## Keratin, type I cytoskeletal 14 (KRT14), Homo sapiens

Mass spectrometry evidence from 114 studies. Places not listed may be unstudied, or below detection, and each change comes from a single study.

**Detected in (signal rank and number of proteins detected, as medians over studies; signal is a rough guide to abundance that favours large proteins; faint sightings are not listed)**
- SCC-25 cells | no. 1 of 3300 (1 study)
- N/TERT-1 keratinocytes | no. 2 of 6900 (1 study)
- oral squamous cell carcinoma tissue | no. 1 of 1700 (1 study)
- organotypic epidermis | no. 2 of 6700 (1 study)
- N/TERT keratinocytes | no. 2 of 4700 (1 study)
- oral squamous cell carcinoma | no. 2 of 4600 (1 study)
- head and neck squamous cell carcinoma tumor | no. 3 of 9200 (1 study)
- HGEK-16 gingival keratinocytes | no. 2 of 3100 (1 study)
- SCC13 cells | no. 3 of 4400 (1 study)
- skin organoid epidermis | no. 4 of 7100 (1 study)
- epidermis of skin equivalent | no. 3 of 3700 (1 study)
- HGEK-16 gingival keratinocytes (Homo sapiens with Aggregatibacter actinomycetemcomitans) | no. 3 of 3300 (1 study)
- HGEK-16 gingival keratinocytes (Homo sapiens with Aggregatibacter aphrophilus with Aggregatibacter actinomycetemcomitans) | no. 4 of 3300 (1 study)
- HGEK-16 gingival keratinocytes (Homo sapiens with Aggregatibacter aphrophilus) | no. 4 of 3300 (1 study)
- HaCaT cells | no. 4 of 2000 (8 studies, middle half 2 to 20)
- epidermis | no. 4 of 1000 (5 studies, 1 to 6)
- epidermal keratinocytes | no. 7 of 2900 (3 studies, 2 to 11)
- melanoma | no. 10 of 6100 (2 studies, 5 to 16)
- keratinocytes | no. 13 of 4000 (5 studies, 3 to 140)
- skin | no. 9 of 1700 (13 studies, middle half 5 to 14)
- skin dermal-epidermal junction | no. 7 of 920 (1 study)
- OKF6/TERT1 cells | no. 17 of 4100 (1 study)
- esophageal epithelium | no. 18 of 2500 (1 study)
- sweat | no. 12 of 920 (2 studies, 10 to 13)
- HSC-6 cells | no. 22 of 3200 (1 study)
- skin epidermis | no. 8 of 240 (1 study)
- dermis | no. 22 of 1800 (2 studies, 15 to 29)
- buccal epithelial cells | no. 13 of 440 (1 study)
- esophagus | no. 33 of 2800 (6 studies, 9 to 160)
- stratum corneum | no. 28 of 1800 (2 studies, 26 to 29)
- outer foreskin | no. 17 of 600 (1 study)
- inner foreskin | no. 17 of 580 (1 study)
- fingerprint skin | no. 6 of 57 (1 study)
- saliva (microbial community with Homo sapiens) | no. 30 of 1200 (2 studies, 8 to 51)
- dental plaque (microbial community with Homo sapiens) | no. 44 of 2500 (1 study)
- gingival crevicular fluid (Homo sapiens with microbial community) | no. 49 of 2500 (1 study)
- wound fluid | no. 28 of 750 (1 study)
- skin tumor | no. 85 of 3500 (2 studies, 41 to 130)
- ocular surface | no. 62 of 1600 (1 study)
- cervix | no. 35 of 460 (1 study)
- tumor interstitial fluid | no. 86 of 2200 (1 study)
- SCaBER cells | no. 140 of 5400 (1 study)
- SiHa cells | no. 76 of 1400 (1 study)
- sputum | no. 120 of 2200 (2 studies, 57 to 180)
- tonsil | no. 170 of 3600 (2 studies, 32 to 320)
- gingival epithelial cells | no. 110 of 1100 (1 study)
- saliva | no. 93 of 640 (14 studies, middle half 62 to 270)
- seminal vesicle | no. 290 of 1800 (1 study)
- GAMG cells | no. 600 of 7400 (1 study)
- hair shaft | no. 130 of 280 (2 studies, 86 to 180)
- municipal wastewater influent (microbial community with Homo sapiens) | no. 770 of 9000 (1 study)
- A431 cells | no. 750 of 6200 (2 studies, 340 to 1200)
- appendix | no. 460 of 2000 (1 study)
- dermal interstitial fluid | no. 410 of 900 (1 study)
- thyroid | no. 690 of 2200 (1 study)
- prostate | no. 760 of 2500 (1 study)
- placenta | no. 800 of 2500 (1 study)
- lung tumor | no. 1200 of 4100 (2 studies, 520 to 2000)
- endometrium | no. 1400 of 4000 (1 study)
- lung | no. 1400 of 2900 (2 studies, 640 to 2100)
- anus | no. 1300 of 2600 (1 study)
- A431/CCKBR cells | no. 1600 of 3500 (1 study)
- adrenal gland | no. 2400 of 3600 (1 study)

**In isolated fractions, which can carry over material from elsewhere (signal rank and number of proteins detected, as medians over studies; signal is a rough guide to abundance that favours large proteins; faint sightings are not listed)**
- skin, amyloid fibril extract | no. 6 of 1900 (1 study)
- skin, soluble ECM extract | no. 5 of 700 (1 study)
- keratinocytes, integrin adhesion complexes | no. 13 of 1500 (1 study)
- salivary pellicle, pellicle | no. 12 of 450 (1 study)
- salivary pellicle, 3-min pellicle | no. 11 of 350 (1 study)
- N/TERT keratinocytes, cell surface | no. 54 of 2800 (1 study)
- N/TERT keratinocytes, culture medium | no. 57 of 740 (1 study)
- wound fluid, peptide fraction (<30 kDa filtrate) | no. 75 of 840 (1 study)
- saliva, extracellular vesicles | no. 75 of 660 (1 study)
- dermis, salt-extractable matrix | no. 77 of 640 (1 study)
- HaCaT cells, culture medium | no. 100 of 980 (2 studies, 18 to 190)
- keratinocytes, culture medium | no. 140 of 1400 (2 studies, 64 to 210)
- skin, cellular extract | no. 150 of 1500 (1 study)
- dental calculus, insoluble fraction (microbial community with Homo sapiens) | no. 84 of 290 (1 study)
- DOK cells, migrasomes | no. 230 of 2300 (1 study)
- HaCaT cells, cell surface | no. 240 of 1100 (1 study)

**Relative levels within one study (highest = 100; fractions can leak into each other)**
- epidermis 100, stratum corneum 47, dermis 8, subcutis 6

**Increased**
- eosinophilic esophagitis vs healthy control — esophageal epithelial biopsies from adults — 2.1x (n=10)
- filaggrin shRNA knockdown vs scrambled shRNA control — human HaCaT keratinocyte cells transduced with lentiviral shRNA — 2.1x (n=4)
- passage 0 vs day 17 of differentiation — human induced pluripotent stem cells differentiated into keratinocytes in culture — 12x (n=5)
- 1 month after non-surgical periodontal treatment vs before treatment — saliva of adults with stage III grade C periodontitis — 3.4x (n=10)
- 6 months after non-surgical periodontal treatment vs before treatment — saliva of adults with stage III grade C periodontitis — 2.1x (n=10)

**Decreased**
- Barrett's esophagus vs normal esophagus — esophageal biopsies from humans — 10x (n=5)
- IL-1β vs vehicle control — culture medium of human HaCaT keratinocytes — 1.5x (n=5)
- lung adenocarcinoma vs squamous cell carcinoma — formalin-fixed paraffin-embedded non-small cell lung cancer tissue — 3.7x (n=14)
- HPV8-E7 wild type vs empty vector — culture supernatant of human N/TERT keratinocytes grown on fibronectin — 2x (n=6)
- lesional vs normally looking skin of psoriasis patients — skin biopsies of human volunteers and psoriasis patients — 1.6x (n=5)
- keloid scar vs adjacent normal skin — normal skin tissue adjacent to keloid scars from patients — 10x (n=6)

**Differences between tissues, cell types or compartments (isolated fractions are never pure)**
- SCC-25 cells vs HSC-6 cells — Homo sapiens — 14x higher (n=3)

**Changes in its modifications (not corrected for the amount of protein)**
- S51 phosphorylation (P02533): 10% serum (10 min) vs untreated — human HaCaT cells — 8.9x lower (n=4)